High-fat diet versus chow in the aorta of Ldlr-deficient mice at 3 months

Without the LDL receptor, mice fed a high-fat diet accumulate plasma lipoproteins and form atherosclerotic plaques in the aorta. This comparison uses aortas from Ldlr-deficient mice after 3 months on a high-fat diet or on regular chow. Each sample was a pool of ten whole aortae analysed by label-free mass spectrometry.

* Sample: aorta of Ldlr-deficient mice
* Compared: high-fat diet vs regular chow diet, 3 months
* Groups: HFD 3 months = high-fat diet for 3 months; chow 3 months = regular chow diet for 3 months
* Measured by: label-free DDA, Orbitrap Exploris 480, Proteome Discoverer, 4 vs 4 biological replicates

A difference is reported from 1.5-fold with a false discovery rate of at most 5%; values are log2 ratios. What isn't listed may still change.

Of 1485 proteins tested, 133 were higher and 44 lower in “HFD 3 months” than in “chow 3 months”.

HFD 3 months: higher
* C1qc, Complement C1q subcomponent subunit C [Q02105]	+5.0
* Comp, Cartilage oligomeric matrix protein [Q9R0G6]	+4.1
* Fabp5, Fatty acid-binding protein 5 [Q05816]	+3.8
* Cd5l, CD5 antigen-like [Q9QWK4]	+3.6
* Ctsz, Cathepsin Z [Q9WUU7]	+3.4
* Lgals3, Galectin-3 [P16110]	+3.2
* C1qb, Complement C1q subcomponent subunit B [P14106]	+3.0
* Psap, Prosaposin [K3W4L3]	+2.6
* P01656, Ig kappa chain V-III region MOPC 70	+2.4
* Cotl1, Coactosin-like protein [Q9CQI6]	+2.4
* Ptgr3, Prostaglandin reductase-3 [Q8BGC4]	+2.4
* Serpina3n, Serine protease inhibitor A3N [G3X8T9]	+2.2
* Hexb, Beta-hexosaminidase subunit beta [P20060]	+2.2
* Mmp2, 72 kDa type IV collagenase [P33434]	+2.1
* Pltp, Phospholipid transfer protein [P55065]	+2.1
* Apoe, Apolipoprotein E [P08226]	+2.0
* Lyz2, Lysozyme C-2 [P08905]	+2.0
* Atp6v1b2, V-type proton ATPase subunit B, brain isoform [P62814]	+2.0
* Mgp, Matrix Gla protein [P19788]	+1.9
* Ctsb, Cathepsin B [P10605]	+1.8
* Vcam1, Vascular cell adhesion protein 1 [P29533]	+1.8
* Ctsd, Cathepsin D [P18242]	+1.8
* Coro1a, Coronin-1A [O89053]	+1.8
* Hexa, Beta-hexosaminidase subunit alpha [P29416]	+1.7
* Ppic, Peptidyl-prolyl cis-trans isomerase C [P30412]	+1.7
* Apob, Apolipoprotein B-100 [E9Q414]	+1.7
* Prg4, Proteoglycan 4 [A0A0R4J207]	+1.7
* Tnc, Tenascin [Q80YX1]	+1.7
* Gpld1, Glycosyl-phosphatidylinositol-specific phospholipase D [Q8VCU2]	+1.7
* Uso1, General vesicular transport factor p115 [Q9Z1Z0]	+1.6
* Arl8b, ADP-ribosylation factor-like protein 8B [Q9CQW2]	+1.6
* Erp29, Endoplasmic reticulum resident protein 29 [P57759]	+1.5
* Lcp1, Plastin-2 [Q61233]	+1.5
* Slc25a12, Electrogenic aspartate/glutamate antiporter SLC25A12, mitochondrial [Q8BH59]	+1.5
* Atp6v1e1, V-type proton ATPase subunit E 1 [P50518]	+1.5
* Atp6v1a, V-type proton ATPase catalytic subunit A [P50516]	+1.5
* Cpn2, Carboxypeptidase N subunit 2 [Q9DBB9]	+1.5
* Vps26a, Vacuolar protein sorting-associated protein 26A [P40336]	+1.4
* Ecm1, Extracellular matrix protein 1 [F8WI14]	+1.4
* Igkc, Immunoglobulin kappa constant [P01837]	+1.4
* Atp6v1h, V-type proton ATPase subunit H [Q8BVE3]	+1.4
* Ighm, Immunoglobulin heavy constant mu [A0A075B5P6]	+1.4
* Lamp2, Lysosome-associated membrane glycoprotein 2 [P17047]	+1.4
* Mmp12, Macrophage metalloelastase [Q8BJC0]	+1.4
* Col12a1, Collagen alpha-1(XII) chain [Q60847]	+1.4
* Stx7, Syntaxin-7 [Q8BH40]	+1.4
* Itih3, Inter-alpha-trypsin inhibitor heavy chain H3 [A0A2I3BRQ3]	+1.3
* Hp, Haptoglobin [Q61646]	+1.3
* Cndp2, Cytosolic non-specific dipeptidase [Q9D1A2]	+1.3
* Capg, Macrophage-capping protein [Q99LB4]	+1.3
* Saa4, Serum amyloid A-4 protein [P31532]	+1.3
* Dpp7, Dipeptidyl peptidase 2 [Q9ET22]	+1.3
* Fn1, Fibronectin [A0A087WR50]	+1.2
* Tmsb10, Thymosin beta-10 [A0A0N4SVF0]	+1.2
* Arcn1, Coatomer subunit delta [Q5XJY5]	+1.2
* Ostf1, Osteoclast-stimulating factor 1 [A0A494BA97]	+1.2
* Copz1, Coatomer subunit zeta-1 [P61924]	+1.2
* Tpp1, Tripeptidyl-peptidase 1 [O89023]	+1.2
* Serpinf1, Pigment epithelium-derived factor [P97298]	+1.1
* Thbs1, Thrombospondin-1 [Q80YQ1]	+1.1
* C5, Complement C5 [P06684]	+1.1
* Reep5, Receptor expression-enhancing protein [G3X8R0]	+1.1
* Igkv5-39, Immunoglobulin kappa variable 5-39 [A0A075B5M7]	+1.1
* Fmod, Fibromodulin [P50608]	+1.1
* Synpo, Synaptopodin [E9Q3E2]	+1.0
* Copg1, Coatomer subunit gamma-1 [Q9QZE5]	+1.0
* Niban2, Protein Niban 2 [Q8R1F1]	+1.0
* F3, Tissue factor [P20352]	+1.0
* Cfb, Complement factor B [P04186]	+1.0
* Apoc1, Apolipoprotein C-I [P34928]	+1.0
* Rrbp1, Ribosome-binding protein 1 [A2AVJ7]	+1.0
* Ighv1-82, Immunoglobulin heavy variable 1-82 [A0A0G2JEU7]	+1.0
* Rpl27a, Large ribosomal subunit protein uL15 [P14115]	+1.0
* Rpl35, Large ribosomal subunit protein uL29 [Q6ZWV7]	+1.0
* Ighg2b, Immunoglobulin heavy constant gamma 2B [A0A0A6YVP0]	+1.0
* Lrrc59, Leucine-rich repeat-containing protein 59 [Q922Q8]	+0.9
* Myof, Myoferlin [A0A286YDF5]	+0.9
* Rps23, Small ribosomal subunit protein uS12 [P62267]	+0.9
* Apoa4, Apolipoprotein A-IV [P06728]	+0.9
* Tpm4, Tropomyosin alpha-4 chain [Q6IRU2]	+0.9
* Arhgap1, Rho GTPase-activating protein 1 [Q5FWK3]	+0.9
* Scarb2, Lysosome membrane protein 2 [O35114]	+0.9
* Cfhr4, Complement factor H-related 4 [E9Q8B6]	+0.9
* Isg15, Ubiquitin-like protein ISG15 [Q64339]	+0.9
* Rpl31, Large ribosomal subunit protein eL31 [P62900]	+0.9
* Tmed9, Transmembrane emp24 domain-containing protein 9 [Q99KF1]	+0.9
* Clu, Clusterin [Q06890]	+0.9
* Itih1, Inter-alpha-trypsin inhibitor heavy chain H1 [F8WJ05]	+0.8
* Ighg2c, Immunoglobulin heavy constant gamma 2C [A0A0A6YY53]	+0.8
* Pdia6, Protein disulfide-isomerase A6 [Q3TML0]	+0.8
* Psmc1, 26S proteasome regulatory subunit 4 [P62192]	+0.8
* Sncg, Gamma-synuclein [Q9Z0F7]	+0.8
* Srpx2, Sushi repeat-containing protein SRPX2 [Q8R054]	+0.8
* H1-5, Histone H1.5 [P43276]	+0.8
* Plec, Plectin [Q9QXS1]	+0.8
* Samhd1, Deoxynucleoside triphosphate triphosphohydrolase SAMHD1 [Q60710]	+0.8
* Rps11, Small ribosomal subunit protein uS17 [P62281]	+0.8
* Vat1, Synaptic vesicle membrane protein VAT-1 homolog [Q62465]	+0.8
* Rpl8, Large ribosomal subunit protein uL2 [P62918]	+0.8
* C1qa, Complement C1q subcomponent subunit A [P98086]	+0.8
* F2, Prothrombin [H7BX99]	+0.8
* Ighg3, Immunoglobulin heavy constant gamma 3 [A0A1Y7VJN6]	+0.8
* Vtn, Vitronectin [P29788]	+0.8
* Hrg, Histidine-rich glycoprotein [A0A0R4J039]	+0.8
* Ctsa, Carboxypeptidase [G3X8T3]	+0.8
* Cfh, Complement factor H [P06909]	+0.8
* Psmd11, 26S proteasome non-ATPase regulatory subunit 11 [Q8BG32]	+0.7
* Cp, Ceruloplasmin [G3X8Q5]	+0.7
* S100a4, Protein S100-A4 [A0A0G2JGD2]	+0.7
* Ssb, Lupus La protein homolog [P32067]	+0.7
* Rps20, Small ribosomal subunit protein uS10 [P60867]	+0.7
* Itih4, Inter alpha-trypsin inhibitor, heavy chain 4 [E9Q5L2]	+0.7
* Clta, Clathrin light chain [Q6PFA2]	+0.7
* Snd1, Staphylococcal nuclease domain-containing protein 1 [Q78PY7]	+0.7
* Hsd17b4, Peroxisomal multifunctional enzyme type 2 [P51660]	+0.7
* Orm2, Alpha-1-acid glycoprotein 2 [P07361]	+0.7
* Mvp, Major vault protein [Q9EQK5]	+0.7
* Fga, Fibrinogen alpha chain [E9PV24]	+0.7
* Rab10, Ras-related protein Rab-10 [P61027]	+0.7
* Cttn, Src substrate cortactin [Q60598]	+0.7
* Cstb, Cystatin-B [Q62426]	+0.6
* Iqgap1, Ras GTPase-activating-like protein IQGAP1 [Q9JKF1]	+0.6
* Rpl13a, Large ribosomal subunit protein uL13 [P19253]	+0.6
* Uggt1, UDP-glucose:glycoprotein glucosyltransferase 1 [Q6P5E4]	+0.6
* Sec31a, Protein transport protein Sec31A [Q3UPL0]	+0.6
* Hdlbp, Vigilin [Q8VDJ3]	+0.6
* Myh9, Myosin-9 [Q8VDD5]	+0.6
* Arpc3, Actin-related protein 2/3 complex subunit 3 [Q9JM76]	+0.6
* Fgg, Fibrinogen gamma chain [Q8VCM7]	+0.6
* Vwa5a, von Willebrand factor A domain-containing protein 5A [Q99KC8]	+0.6
* Anxa1, Annexin A1 [P10107]	+0.6
* Rpsa, Small ribosomal subunit protein uS2 [P14206]	+0.6

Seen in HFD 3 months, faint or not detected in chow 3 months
* Ctsl, Procathepsin L [P06797]	4/4 replicates

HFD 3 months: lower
* Hdgfl3, Hepatoma-derived growth factor-related protein 3 [Q9JMG7]	-2.6
* Plekho2, Pleckstrin homology domain-containing family O member 2 [Q8K124]	-2.3
* Col4a6, Collagen, type IV, alpha 6 [B1AVK5]	-1.7
* Emc8, ER membrane protein complex subunit 8 [O70378]	-1.4
* Serpina1e, Alpha-1-antitrypsin 1-5 [Q00898]	-1.3
* Cygb, Cytoglobin [Q9CX80]	-1.3
* Gclm, Glutamate--cysteine ligase regulatory subunit [A0A0G2JDI4]	-1.1
* Tst, Thiosulfate sulfurtransferase [P52196]	-1.1
* Cox7c, Cytochrome c oxidase subunit 7C, mitochondrial [P17665]	-1.1
* Hspb6, Heat shock protein beta-6 [Q5EBG6]	-1.1
* Eml2, Echinoderm microtubule-associated protein-like 2 [Q7TNG5]	-1.1
* Ppp1r14a, Protein phosphatase 1 regulatory subunit 14A [Q91VC7]	-1.0
* Cox7a2, Cytochrome c oxidase subunit 7A2, mitochondrial [P48771]	-1.0
* Cyb5b, Cytochrome b5 type B [Q9CQX2]	-1.0
* Ca3, Carbonic anhydrase 3 [P16015]	-0.9
* Ces1d, Carboxylesterase 1D [Q8VCT4]	-0.9
* Entpd2, Ectonucleoside triphosphate diphosphohydrolase 2 [O55026]	-0.9
* Gpd1l, Glycerol-3-phosphate dehydrogenase 1-like protein [Q3ULJ0]	-0.9
* Fmo3, Flavin-containing monooxygenase 3 [P97501]	-0.8
* Msrb3, Peptide-methionine (R)-S-oxide reductase [A0A0R4J139]	-0.8
* Akr1b10, Aldo-keto reductase family 1, member B10 (aldose reductase) [G5E895]	-0.8
* Me1, NADP-dependent malic enzyme [P06801]	-0.8
* Hmgcs2, Hydroxymethylglutaryl-CoA synthase, mitochondrial [P54869]	-0.8
* Hspb7, Heat shock protein beta-7 [P35385]	-0.8
* Dynll1, Dynein light chain 1, cytoplasmic [P63168]	-0.8
* Ethe1, Persulfide dioxygenase ETHE1, mitochondrial [Q9DCM0]	-0.8
* Lgals1, Galectin-1 [P16045]	-0.8
* Cav2, Caveolin-2 [Q9WVC3]	-0.8
* Rras, Ras-related protein R-Ras [P10833]	-0.8
* Mpc1, Mitochondrial pyruvate carrier 1 [P63030]	-0.7
* Atl3, Atlastin-3 [Q91YH5]	-0.7
* Mtarc2, Mitochondrial amidoxime reducing component 2 [Q922Q1]	-0.7
* Ak3, GTP:AMP phosphotransferase AK3, mitochondrial [Q9WTP7]	-0.7
* Epdr1, Mammalian ependymin-related protein 1 [Q99M71]	-0.7
* Cuta, Protein CutA [Q9CQ89]	-0.7
* Myl9, Myosin regulatory light polypeptide 9 [Q9CQ19]	-0.7
* Susd2, Sushi domain-containing protein 2 [Q9DBX3]	-0.6
* Mcpt4, Mast cell protease 4 [Q3UN88]	-0.6
* Sgce, Epsilon-sarcoglycan [F6R6P2]	-0.6
* Ndufs2, NADH dehydrogenase [ubiquinone] iron-sulfur protein 2, mitochondrial [Q91WD5]	-0.6
* Cox5b, Cytochrome c oxidase subunit 5B, mitochondrial [P19536]	-0.6
* Pecam1, Platelet endothelial cell adhesion molecule [B1ARB3]	-0.6
* Ldhb, L-lactate dehydrogenase B chain [P16125]	-0.6
* Pygm, Glycogen phosphorylase, muscle form [Q9WUB3]	-0.6

The largest increases are in complement C1q, CD5 antigen-like, galectin-3, cathepsins, prosaposin and hexosaminidases, a lysosome-rich profile typical of lipid-laden plaque macrophages. Apolipoproteins E and B and phospholipid transfer protein also rise, consistent with lipoprotein retention in the wall. Several decreases, such as Hspb6, Ppp1r14a and cytochrome c oxidase subunits, may partly reflect dilution of medial smooth muscle by lesion tissue.